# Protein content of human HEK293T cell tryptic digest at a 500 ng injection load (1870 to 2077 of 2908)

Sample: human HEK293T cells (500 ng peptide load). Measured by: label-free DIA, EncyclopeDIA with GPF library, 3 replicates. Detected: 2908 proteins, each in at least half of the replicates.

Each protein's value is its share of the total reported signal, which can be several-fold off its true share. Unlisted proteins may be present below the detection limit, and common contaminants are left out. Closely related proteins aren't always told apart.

rank,symbol,accession,protein,abundance (ppm)
1870,MTMR6,Q9Y217,"Phosphatidylinositol-3,5-bisphosphate 3-phosphatase MTMR6",55
1871,GGT7,Q9UJ14,Glutathione hydrolase 7,55
1872,AKAP8,O43823,A-kinase anchor protein 8,55
1873,GLYR1,Q49A26,Cytokine-like nuclear factor N-PAC,55
1874,MMS22L,Q6ZRQ5,Protein MMS22-like,55
1875,SAMD9,Q5K651,Sterile alpha motif domain-containing protein 9,55
1876,ATPAF1,Q5TC12,ATP synthase mitochondrial F1 complex assembly factor 1,55
1877,YARS2,Q9Y2Z4,"Tyrosine--tRNA ligase, mitochondrial",55
1878,SRC,P12931,Proto-oncogene tyrosine-protein kinase Src,55
1879,JUN,P05412,Transcription factor Jun,55
1880,VPS25,Q9BRG1,Vacuolar protein-sorting-associated protein 25,54
1881,SMARCC2,Q8TAQ2,SWI/SNF complex subunit SMARCC2,54
1882,MAP4K4,O95819,Mitogen-activated protein kinase kinase kinase kinase 4,54
1883,EXO1,Q9UQ84,Exonuclease 1,54
1884,RBM27,Q9P2N5,RNA-binding protein 27,54
1885,MOCS3,O95396,Adenylyltransferase and sulfurtransferase MOCS3,54
1886,ALDH3A2,P51648,Aldehyde dehydrogenase family 3 member A2,54
1887,TMEM65,Q6PI78,Transmembrane protein 65,54
1888,ELP3,Q9H9T3,Elongator complex protein 3,54
1889,OMA1,Q96E52,"Metalloendopeptidase OMA1, mitochondrial",53
1890,CUL3,Q13618,Cullin-3,53
1891,TRNT1,Q96Q11,"CCA tRNA nucleotidyltransferase 1, mitochondrial",53
1892,YME1L1,Q96TA2,ATP-dependent zinc metalloprotease YME1L1,53
1893,NOM1,Q5C9Z4,Nucleolar MIF4G domain-containing protein 1,53
1894,DNAJB6,O75190,DnaJ homolog subfamily B member 6,53
1895,ZMYND8,Q9ULU4,MYND-type zinc finger-containing chromatin reader ZMYND8,53
1896,PSMB6,P28072,Proteasome subunit beta type-6,53
1897,DYNC1LI2,O43237,Cytoplasmic dynein 1 light intermediate chain 2,53
1898,RBM6,P78332,RNA-binding protein 6,53
1899,ECHDC1,Q9NTX5,Ethylmalonyl-CoA decarboxylase,53
1900,PPP4R3A,Q6IN85,Serine/threonine-protein phosphatase 4 regulatory subunit 3A,53
1901,PCF11,O94913,Pre-mRNA cleavage complex 2 protein Pcf11,53
1902,POLR3C,Q9BUI4,DNA-directed RNA polymerase III subunit RPC3,53
1903,YAP1,P46937,Transcriptional coactivator YAP1,53
1904,RPAP2,Q8IXW5,Putative RNA polymerase II subunit B1 CTD phosphatase RPAP2,53
1905,TARS2,Q9BW92,"Threonine--tRNA ligase, mitochondrial",53
1906,WDR7,Q9Y4E6,WD repeat-containing protein 7,53
1907,NOP14,P78316,Nucleolar protein 14,53
1908,NKAP,Q8N5F7,NF-kappa-B-activating protein,53
1909,DAP3,P51398,Small ribosomal subunit protein mS29,52
1910,ZNF622,Q969S3,Cytoplasmic 60S subunit biogenesis factor ZNF622,52
1911,EXOSC9,Q06265,Exosome complex component RRP45,52
1912,COPS5,Q92905,COP9 signalosome complex subunit 5,52
1913,ERCC2,P18074,General transcription and DNA repair factor IIH helicase subunit XPD,52
1914,EIF3M,Q7L2H7,Eukaryotic translation initiation factor 3 subunit M,52
1915,GMPR2,Q9P2T1,GMP reductase 2,52
1916,EHMT2,Q96KQ7,Histone-lysine N-methyltransferase EHMT2,52
1917,PRRC2B,Q5JSZ5,Protein PRRC2B,52
1918,NRDC,O43847,Nardilysin,52
1919,NKTR,P30414,NK-tumor recognition protein,52
1920,CDC42BPB,Q9Y5S2,Serine/threonine-protein kinase MRCK beta,52
1921,SPATS2L,Q9NUQ6,SPATS2-like protein,52
1922,PATL1,Q86TB9,Protein PAT1 homolog 1,52
1923,ALDOC,P09972,Fructose-bisphosphate aldolase C,52
1924,TBL2,Q9Y4P3,Transducin beta-like protein 2,52
1925,HEATR6,Q6AI08,HEAT repeat-containing protein 6,52
1926,TRMT2A,Q8IZ69,tRNA (uracil-5-)-methyltransferase homolog A,51
1927,SCAMP2,O15127,Secretory carrier-associated membrane protein 2,51
1928,VPS52,Q8N1B4,Vacuolar protein sorting-associated protein 52 homolog,51
1929,GPN1,Q9HCN4,GPN-loop GTPase 1,51
1930,RNF2,Q99496,E3 ubiquitin-protein ligase RING2,51
1931,RRP12,Q5JTH9,RRP12-like protein,51
1932,PHACTR4,Q8IZ21,Phosphatase and actin regulator 4,51
1933,DDAH1,O94760,"N(G),N(G)-dimethylarginine dimethylaminohydrolase 1",51
1934,ZNF280C,Q8ND82,Zinc finger protein 280C,51
1935,GNA13,Q14344,Guanine nucleotide-binding protein subunit alpha-13,51
1936,TXLNG,Q9NUQ3,Gamma-taxilin,51
1937,AS3MT,Q9HBK9,Arsenite methyltransferase,51
1938,PIK3R4,Q99570,Phosphoinositide 3-kinase regulatory subunit 4,51
1939,SRCAP,Q6ZRS2,Helicase SRCAP,51
1940,LRRC41,Q15345,Leucine-rich repeat-containing protein 41,51
1941,GPX4,P36969,Phospholipid hydroperoxide glutathione peroxidase GPX4,51
1942,SHC1,P29353,SHC-transforming protein 1,51
1943,NDUFB7,P17568,NADH dehydrogenase [ubiquinone] 1 beta subcomplex subunit 7,51
1944,LARS2,Q15031,"Leucine--tRNA ligase, mitochondrial",51
1945,GTPBP3,Q969Y2,"5-taurinomethyluridine-[tRNA] synthase subunit GTPB3, mitochondrial",51
1946,USP8,P40818,Ubiquitin carboxyl-terminal hydrolase 8,50
1947,VPS37B,Q9H9H4,Vacuolar protein sorting-associated protein 37B,50
1948,DOCK7,Q96N67,Dedicator of cytokinesis protein 7,50
1949,XXYLT1,Q8NBI6,Xyloside xylosyltransferase 1,50
1950,KIFC1,Q9BW19,Kinesin-like protein KIFC1,50
1951,ARNT,P27540,Aryl hydrocarbon receptor nuclear translocator,50
1952,BRAT1,Q6PJG6,Integrator complex assembly factor BRAT1,50
1953,REL,Q04864,Proto-oncogene c-Rel,50
1954,CDC45,O75419,Cell division control protein 45 homolog,50
1955,CELF1,Q92879,CUGBP Elav-like family member 1,50
1956,QDPR,P09417,Dihydropteridine reductase,50
1957,NGDN,Q8NEJ9,Neuroguidin,50
1958,OSBPL11,Q9BXB4,Oxysterol-binding protein-related protein 11,50
1959,ZNF592,Q92610,Zinc finger protein 592,50
1960,MRPS31,Q92665,Small ribosomal subunit protein mS31,50
1961,CLIP1,P30622,CAP-Gly domain-containing linker protein 1,50
1962,TPM1,P09493,Tropomyosin alpha-1 chain,50
1963,CACUL1,Q86Y37,CDK2-associated and cullin domain-containing protein 1,50
1964,DNAJC9,Q8WXX5,DnaJ homolog subfamily C member 9,50
1965,ZNF318,Q5VUA4,Zinc finger protein 318,50
1966,RPIA,P49247,Ribose-5-phosphate isomerase,50
1967,APTX,Q7Z2E3,Aprataxin,49
1968,RABEPK,Q7Z6M1,Rab9 effector protein with kelch motifs,49
1969,DNAJC13,O75165,DnaJ homolog subfamily C member 13,49
1970,PSMD14,O00487,26S proteasome non-ATPase regulatory subunit 14,49
1971,MECP2,P51608,Methyl-CpG-binding protein 2,49
1972,GSPT1,P15170,Eukaryotic peptide chain release factor GTP-binding subunit ERF3A,49
1973,TFIP11,Q9UBB9,Tuftelin-interacting protein 11,49
1974,NUMB,P49757,Protein numb homolog,49
1975,DHX8,Q14562,ATP-dependent RNA helicase DHX8,49
1976,NUP85,Q9BW27,Nuclear pore complex protein Nup85,49
1977,SKA3,Q8IX90,Spindle and kinetochore-associated protein 3,49
1978,SRSF5,Q13243,Serine/arginine-rich splicing factor 5,49
1979,ROBO1,Q9Y6N7,Roundabout homolog 1,49
1980,PARVB,Q9HBI1,Beta-parvin,49
1981,MSH3,P20585,DNA mismatch repair protein Msh3,49
1982,NSMCE4A,Q9NXX6,Non-structural maintenance of chromosomes element 4 homolog A,49
1983,AP3B1,O00203,AP-3 complex subunit beta-1,49
1984,CAMK1,Q14012,Calcium/calmodulin-dependent protein kinase type 1,49
1985,PARVA,Q9NVD7,Alpha-parvin,49
1986,RSF1,Q96T23,Remodeling and spacing factor 1,49
1987,CRAT,P43155,Carnitine O-acetyltransferase,48
1988,CIZ1,Q9ULV3,Cip1-interacting zinc finger protein,48
1989,PPWD1,Q96BP3,Peptidylprolyl isomerase domain and WD repeat-containing protein 1,48
1990,INTS4,Q96HW7,Integrator complex subunit 4,48
1991,QSER1,Q2KHR3,Glutamine and serine-rich protein 1,48
1992,ACOX1,Q15067,Peroxisomal acyl-coenzyme A oxidase 1,48
1993,PAXBP1,Q9Y5B6,PAX3- and PAX7-binding protein 1,48
1994,VAC14,Q08AM6,Protein VAC14 homolog,48
1995,RECQL4,O94761,ATP-dependent DNA helicase Q4,48
1996,PALM2AKAP2,Q9Y2D5,PALM2-AKAP2 fusion protein,48
1997,ETFDH,Q16134,"Electron transfer flavoprotein-ubiquinone oxidoreductase, mitochondrial",48
1998,HDAC6,Q9UBN7,Protein deacetylase HDAC6,48
1999,PRIM2,P49643,DNA primase large subunit,48
2000,JADE3,Q92613,Protein Jade-3,48
2001,GATD3,P0DPI2,"Glutamine amidotransferase-like class 1 domain-containing protein 3, mitochondrial",48
2002,BIN1,O00499,Myc box-dependent-interacting protein 1,47
2003,BRD2,P25440,Bromodomain-containing protein 2,47
2004,MCAM,P43121,Cell surface glycoprotein MUC18,47
2005,NUDCD3,Q8IVD9,NudC domain-containing protein 3,47
2006,NOP9,Q86U38,Nucleolar protein 9,47
2007,PLCG2,P16885,"1-phosphatidylinositol 4,5-bisphosphate phosphodiesterase gamma-2",47
2008,UQCC2,Q9BRT2,Ubiquinol-cytochrome c reductase complex assembly factor 2,47
2009,RPP40,O75818,Ribonuclease P protein subunit p40,47
2010,NF1,P21359,Neurofibromin,47
2011,PTBP3,O95758,Polypyrimidine tract-binding protein 3,47
2012,SUPT6H,Q7KZ85,Transcription elongation factor SPT6,47
2013,AFG2B,Q9BVQ7,ATPase family gene 2 protein homolog B,47
2014,NFATC2IP,Q8NCF5,NFATC2-interacting protein,47
2015,NEK7,Q8TDX7,Serine/threonine-protein kinase Nek7,47
2016,ATP1B1,P05026,Sodium/potassium-transporting ATPase subunit beta-1,47
2017,UBR1,Q8IWV7,E3 ubiquitin-protein ligase UBR1,47
2018,UBAP2,Q5T6F2,Ubiquitin-associated protein 2,46
2019,ANKLE2,Q86XL3,Ankyrin repeat and LEM domain-containing protein 2,46
2020,MAP7,Q14244,Ensconsin,46
2021,UTP25,Q68CQ4,U3 small nucleolar RNA-associated protein 25 homolog,46
2022,ZBTB10,Q96DT7,Zinc finger and BTB domain-containing protein 10,46
2023,MAOA,P21397,Amine oxidase [flavin-containing] A,46
2024,CENPF,P49454,Centromere protein F,46
2025,HP1BP3,Q5SSJ5,Heterochromatin protein 1-binding protein 3,46
2026,CDC123,O75794,Translation initiation factor eIF2 assembly protein,46
2027,CHEK2,O96017,Serine/threonine-protein kinase Chk2,46
2028,URI1,O94763,Unconventional prefoldin RPB5 interactor 1,46
2029,DNMT3A,Q9Y6K1,DNA (cytosine-5)-methyltransferase 3A,46
2030,CNOT3,O75175,CCR4-NOT transcription complex subunit 3,46
2031,SRRT,Q9BXP5,Serrate RNA effector molecule homolog,45
2032,TMTC3,Q6ZXV5,Protein O-mannosyl-transferase TMTC3,45
2033,RBM15B,Q8NDT2,Putative RNA-binding protein 15B,45
2034,CPSF2,Q9P2I0,Cleavage and polyadenylation specificity factor subunit 2,45
2035,NUSAP1,Q9BXS6,Nucleolar and spindle-associated protein 1,45
2036,KLC3,Q6P597,Kinesin light chain 3,45
2037,NUP58,Q9BVL2,Nucleoporin p58/p45,45
2038,SPC24,Q8NBT2,Kinetochore protein Spc24,45
2039,TDRKH,Q9Y2W6,Tudor and KH domain-containing protein,45
2040,MRPL27,Q9P0M9,Large ribosomal subunit protein bL27m,45
2041,DCP2,Q8IU60,m7GpppN-mRNA hydrolase,45
2042,SETD2,Q9BYW2,Histone-lysine N-methyltransferase SETD2,45
2043,ABLIM1,O14639,Actin-binding LIM protein 1,45
2044,MRPL15,Q9P015,Large ribosomal subunit protein uL15m,45
2045,VPS36,Q86VN1,Vacuolar protein-sorting-associated protein 36,45
2046,KAT7,O95251,Histone acetyltransferase KAT7,45
2047,PHF3,Q92576,PHD finger protein 3,45
2048,ARID2,Q68CP9,AT-rich interactive domain-containing protein 2,44
2049,STOM,P27105,Stomatin,44
2050,CTU1,Q7Z7A3,Cytoplasmic tRNA 2-thiolation protein 1,44
2051,SETD1A,O15047,Histone-lysine N-methyltransferase SETD1A,44
2052,SCML2,Q9UQR0,Sex comb on midleg-like protein 2,44
2053,ZC3H13,Q5T200,Zinc finger CCCH domain-containing protein 13,44
2054,URB2,Q14146,Unhealthy ribosome biogenesis protein 2 homolog,44
2055,METTL2A,Q96IZ6,tRNA N(3)-cytidine methyltransferase METTL2A,44
2056,ABL2,P42684,Tyrosine-protein kinase ABL2,44
2057,IRF2BP1,Q8IU81,Interferon regulatory factor 2-binding protein 1,44
2058,TIAL1,Q01085,Nucleolysin TIAR,44
2059,PPP1R9B,Q96SB3,Neurabin-2,44
2060,RAB13,P51153,Ras-related protein Rab-13,44
2061,EXOC6B,Q9Y2D4,Exocyst complex component 6B,44
2062,KIF22,Q14807,Kinesin-like protein KIF22,44
2063,GGH,Q92820,Gamma-glutamyl hydrolase,44
2064,CHD7,Q9P2D1,Chromodomain-helicase-DNA-binding protein 7,44
2065,LSG1,Q9H089,Large subunit GTPase 1 homolog,44
2066,NFKB2,Q00653,Nuclear factor NF-kappa-B p100 subunit,43
2067,TP53BP2,Q13625,Apoptosis-stimulating of p53 protein 2,43
2068,MAPK8,P45983,Mitogen-activated protein kinase 8,43
2069,TRIP11,Q15643,Thyroid receptor-interacting protein 11,43
2070,SUCLG2,Q96I99,"Succinate--CoA ligase [GDP-forming] subunit beta, mitochondrial",43
2071,RB1,P06400,Retinoblastoma-associated protein,43
2072,KATNB1,Q9BVA0,Katanin p80 WD40 repeat-containing subunit B1,43
2073,NDRG3,Q9UGV2,Protein NDRG3,43
2074,SFXN4,Q6P4A7,Sideroflexin-4,43
2075,PPP2R5E,Q16537,Serine/threonine-protein phosphatase 2A 56 kDa regulatory subunit epsilon isoform,43
2076,CARMIL2,Q6F5E8,"Capping protein, Arp2/3 and myosin-I linker protein 2",43
2077,TIMELESS,Q9UNS1,Protein timeless homolog,43